CAND1 (TATA-binding protein interacting (TIP20) domain-containing protein), Felis catus

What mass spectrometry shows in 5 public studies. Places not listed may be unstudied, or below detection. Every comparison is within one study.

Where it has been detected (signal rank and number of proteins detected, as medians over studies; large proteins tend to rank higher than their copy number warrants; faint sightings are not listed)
- renal medulla  no. 110 of 2400 (1 study)
- renal cortex  no. 210 of 2600 (1 study)
- blood serum  no. 180 of 1600 (1 study)
- oocytes  no. 390 of 3200 (1 study)
- brain  no. 440 of 1300 (1 study)
- connective tissue  no. 960 of 1800 (1 study)